Schizosaccharomyces pombe gsk31 Protein kinase gsk31 [Q9URT9]

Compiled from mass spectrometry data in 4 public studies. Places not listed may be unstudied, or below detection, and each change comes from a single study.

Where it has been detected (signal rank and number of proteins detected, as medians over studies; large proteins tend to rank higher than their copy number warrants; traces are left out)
  cultured cells; #1200 of 3600 (1 study)

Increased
  thiamine (4 h, slp1 repression) vs 0 h — fission yeast p41-nmt1:slp1 cells grown in EMM — 1.8x (n=4)
  thiamine (5 h, slp1 repression) vs 0 h — fission yeast p41-nmt1:slp1 cells grown in EMM — 1.9x (n=4)
  thiamine (6 h, slp1 repression) vs 0 h — fission yeast p41-nmt1:slp1 cells grown in EMM — 1.9x (n=4)
  phosphate-free medium for 4 h vs before starvation — Schizosaccharomyces pombe whole-cell lysates — 1.5x
  phosphate-free medium for 8 h vs before starvation — Schizosaccharomyces pombe whole-cell lysates — 1.9x
  phosphate-free medium for 12 h vs before starvation — Schizosaccharomyces pombe whole-cell lysates — 1.9x
  phosphate-free medium for 24 h vs before starvation — Schizosaccharomyces pombe whole-cell lysates — 1.6x
  phosphate starvation for 12 h vs phosphate-replete medium — culture medium of Schizosaccharomyces pombe cells grown in defined synthetic medium for 12 h — 2.3x (n=3)